## nmd3 (60S ribosomal export protein nmd3), Schizosaccharomyces pombe [Q09817]

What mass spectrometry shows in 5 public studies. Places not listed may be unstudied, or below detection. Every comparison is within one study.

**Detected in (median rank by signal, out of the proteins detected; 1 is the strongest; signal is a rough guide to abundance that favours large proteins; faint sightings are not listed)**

cultured cells: no. 1100 of 2400 (3 studies, 850 to 1200)

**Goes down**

Schizosaccharomyces pombe whole-cell lysates | phosphate-free medium for 4 h vs before starvation | 1.4-fold
Schizosaccharomyces pombe whole-cell lysates | phosphate-free medium for 8 h vs before starvation | 1.8-fold
Schizosaccharomyces pombe whole-cell lysates | phosphate-free medium for 12 h vs before starvation | 1.9-fold
Schizosaccharomyces pombe whole-cell lysates | phosphate-free medium for 24 h vs before starvation | 1.8-fold

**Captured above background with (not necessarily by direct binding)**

anti-GFP pull-downs from fission yeast cells | Hap2-GFP pull-down vs untagged control | 7.3-fold (n=3)